**Strn-Mlck (Stretchin-Mlck, isoform U) in Drosophila melanogaster**

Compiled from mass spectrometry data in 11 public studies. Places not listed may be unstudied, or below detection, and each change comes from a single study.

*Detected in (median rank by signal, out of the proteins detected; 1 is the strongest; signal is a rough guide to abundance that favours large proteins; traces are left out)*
flight muscle	no. 41 of 2200 (1 study)
whole body	no. 49 of 3100 (3 studies, 29 to 160)
head	no. 590 of 5300 (3 studies, 540 to 1900)
prepupa	no. 960 of 6900 (1 study)
female reproductive tract	no. 690 of 1700 (1 study)
larva	no. 1400 of 5100 (2 studies, 660 to 2100)
testis	no. 3900 of 5700 (1 study)

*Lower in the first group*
indirect flight muscles of adult Drosophila melanogaster; salm knockdown vs wild type: 7-fold (n=2)

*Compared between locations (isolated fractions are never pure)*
Drosophila melanogaster; jump muscle vs flight muscle: 45-fold lower (n=2)